Title: Znf574 Zinc finger protein 574 in Rattus norvegicus

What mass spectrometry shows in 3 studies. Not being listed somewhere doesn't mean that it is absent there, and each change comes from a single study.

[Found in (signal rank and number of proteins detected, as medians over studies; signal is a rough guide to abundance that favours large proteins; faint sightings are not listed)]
- INS-1E cells — #4300 of 10000 (1 study)

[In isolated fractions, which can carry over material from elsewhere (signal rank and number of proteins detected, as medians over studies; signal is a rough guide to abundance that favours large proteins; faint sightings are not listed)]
- INS-1E cells, nucleus — #2400 of 9300 (1 study)

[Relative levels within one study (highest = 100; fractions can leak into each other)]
- fractions of INS-1E cells: nucleus 100, whole 39, cytoplasm 38, membranes 33

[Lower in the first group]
- membrane-enriched fraction of rat L6 myoblast cell line differentiated into myotubes | 3 days of differentiation vs undifferentiated myoblasts | 1.7x (n=3)
- membrane-enriched fraction of rat L6 myoblast cell line differentiated into myotubes | 7-day myotubes vs undifferentiated myoblasts | 1.8x (n=3)
- liver microsomal fraction of adult male Wistar rats | morphine (10 mg/kg daily, 10 days) vs saline control | 2.7x (n=3)

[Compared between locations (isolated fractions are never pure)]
- Rattus norvegicus INS-1E cells | nucleus vs total lysate | 2.4x higher (n=3)